**1-Methyl-5-imidazolelactic acid**

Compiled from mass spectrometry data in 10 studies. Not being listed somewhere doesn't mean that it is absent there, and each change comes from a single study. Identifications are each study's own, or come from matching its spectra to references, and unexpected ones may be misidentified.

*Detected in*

- skeletal muscle (Bos taurus) [2 studies]
- MDCK cells (Canis lupus familiaris) [1 study]
- blood plasma (Homo sapiens) [1 study]
- feces (Homo sapiens) [1 study]
- cecum (Mus musculus with Escherichia coli) [1 study]
- cecum (Mus musculus) [1 study]
- blood serum (Mus musculus) [1 study]
- heart (Mus musculus) [1 study]
- mid small intestine contents (Mus musculus) [1 study]
- distal small intestine contents (Mus musculus) [1 study]
- cecal contents (Mus musculus) [1 study]
- colon contents (Mus musculus) [1 study]
- blood plasma (Rattus norvegicus) [1 study]

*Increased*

- amoxicillin vs vehicle [luminal contents of the cecum of C57BL/6 mice]: 2.7x (n=6)
- amoxicillin vs vehicle [luminal contents of the colon of C57BL/6 mice]: 2.3x (n=5)
- amoxicillin vs vehicle [luminal contents of the distal small intestine of C57BL/6 mice]: 2.7x (n=6)

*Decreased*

- pasture-finished vs grain-finished [cooked pectoralis profundus muscle of Black Angus cattle]: 1.5x (n=18)